**secA – Protein translocase subunit SecA, Bacillus subtilis**

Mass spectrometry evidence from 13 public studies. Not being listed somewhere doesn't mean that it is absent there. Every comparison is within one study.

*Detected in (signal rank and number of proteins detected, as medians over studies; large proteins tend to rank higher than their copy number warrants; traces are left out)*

* pellicle biofilm — rank 140 of 2500 (1 study)
* cultured cells — rank 190 of 1600 (9 studies, middle half 170 to 300)
* spores — rank 230 of 1500 (2 studies, 53 to 410)
* spores and germinating cells — rank 600 of 1500 (1 study)

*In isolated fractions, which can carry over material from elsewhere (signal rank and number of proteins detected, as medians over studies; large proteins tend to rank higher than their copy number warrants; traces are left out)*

* cultured cells, soluble fraction — rank 310 of 1700 (1 study)

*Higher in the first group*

* Bacillus subtilis PY79 wild-type cells; 3% ethanol (60 min) vs untreated: 1.5× (n=3)
* Bacillus subtilis 168 cells grown in LB; transition phase vs late exponential phase, ymcA deletion: 1.5× (n=4)
* Bacillus subtilis 168 cells grown in LB; transition phase vs late exponential phase, (p)ppGpp0 mutant: 1.6× (n=4)

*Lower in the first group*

* pellicle biofilm of Bacillus subtilis NCIB 3610; 32 h vs 8 h of biofilm growth: 1.5× (n=3)